== Sus scrofa SMAD4 Mothers against decapentaplegic homolog 4 [Q9GKQ9] ==

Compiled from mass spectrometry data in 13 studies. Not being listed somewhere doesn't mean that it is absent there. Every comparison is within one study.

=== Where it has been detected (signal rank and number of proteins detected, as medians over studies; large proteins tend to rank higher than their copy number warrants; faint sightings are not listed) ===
- artery | no. 1300 of 2100 (1 study)
- fermented sausage (Sus scrofa with Lactococcus lactis) | no. 1300 of 1900 (1 study)
- granulosa cells | no. 2200 of 3700 (2 studies, 2000 to 2300)
- left atrium | no. 2700 of 5200 (1 study)
- anterior pituitary cells | no. 3200 of 6400 (1 study)
- longissimus dorsi muscle | no. 2900 of 5100 (1 study)
- right ventricle | no. 3000 of 5000 (1 study)
- left ventricle | no. 3000 of 5000 (1 study)
- right atrium | no. 3100 of 5200 (1 study)
- pancreatic ductal organoids | no. 4000 of 8300 (1 study)
- lung | no. 3100 of 4600 (1 study)
- pancreas | no. 3700 of 6500 (2 studies, 3600 to 3800)
- lung | no. 3600 of 6100 (1 study)

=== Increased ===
- 6 months vs 0 months old, large-body Lijiang pigs — longissimus dorsi muscle of large-body Lijiang pigs — 2.1-fold (n=3)
- 6 months vs 0 months old, small-body Lijiang pigs — longissimus dorsi muscle of small-body Lijiang pigs — 2.2-fold (n=3)

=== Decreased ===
- Duchenne muscular dystrophy model (DMD exon 52 deletion) vs wild type — skeletal muscle (tibialis cranialis) of 3.5-month-old pigs — 1.8-fold (n=3)